**XP_017283603.1 (elongation factor Tu, mitochondrial), Kryptolebias marmoratus**

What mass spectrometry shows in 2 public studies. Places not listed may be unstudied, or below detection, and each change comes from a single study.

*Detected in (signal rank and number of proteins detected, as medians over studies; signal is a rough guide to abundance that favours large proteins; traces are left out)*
  brain: #220 of 810 (1 study)
  liver: #250 of 800 (1 study)
  forebrain: #670 of 1200 (1 study)